**Arabidopsis thaliana IMDH1 – 3-isopropylmalate dehydrogenase 1, chloroplastic**

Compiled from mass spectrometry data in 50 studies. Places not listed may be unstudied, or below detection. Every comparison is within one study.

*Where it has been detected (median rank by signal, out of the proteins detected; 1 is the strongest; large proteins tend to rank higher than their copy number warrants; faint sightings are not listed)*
whole plant; #380 of 4600 (4 studies, 190 to 940)
rosette; #360 of 3800 (3 studies, 320 to 520)
root; #530 of 5700 (6 studies, 160 to 840)
seedling; #480 of 3800 (16 studies, middle half 360 to 940)
shoot; #550 of 4400 (5 studies, 460 to 890)
leaf; #460 of 2500 (15 studies, middle half 260 to 550)
seedling (Arabidopsis thaliana with Actinacidiphila bryophytorum); #620 of 2400 (1 study)
seedling (Arabidopsis thaliana with Actinacidiphila cocklensis); #650 of 2400 (1 study)
leaf epidermis; #820 of 3700 (1 study)

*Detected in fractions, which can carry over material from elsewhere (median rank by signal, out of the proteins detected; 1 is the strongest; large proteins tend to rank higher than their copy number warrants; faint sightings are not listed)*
leaf, ammonium sulfate fraction; #83 of 1300 (1 study)
leaf apoplast, apoplastic fluid; #440 of 1800 (1 study)
leaf apoplast, apoplastic fluid (Arabidopsis thaliana with Albugo laibachii); #510 of 2000 (1 study)

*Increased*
leaves of hydroponically grown Arabidopsis thaliana plants carrying dexamethasone-inducible HvCKX2 (DEX:CKX) | cold (5 °C, 7 days) in the dark vs 20 °C at standard light, both with dexamethasone | 2.2x
roots of Arabidopsis thaliana seedlings | G. diazotrophicus PAL5 volatiles (21 days) vs no volatiles | 3x (n=3)
roots of 11-day-old Arabidopsis thaliana seedlings | 10 mM KNO3 vs 1 mM KNO3, in nlp7 mutant | 1.5x (n=4)
whole seedlings of Arabidopsis thaliana Col-0 grown 3 days in the dark | 72 h white light vs 0 h (etiolated) | 1.7x (n=3)
whole seedlings of Arabidopsis thaliana Col-0 grown 3 days in the dark | 96 h white light vs 0 h (etiolated) | 4.3x (n=3)
Arabidopsis thaliana cell suspension cultures | light-grown vs dark-grown | 1.8x (n=4)

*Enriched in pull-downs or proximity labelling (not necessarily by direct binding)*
streptavidin pull-downs of biotinylated proteins from Arabidopsis thaliana seedlings | Turbo-FMT pull-down vs Turbo-YFP pull-down | 2.4x (n=3)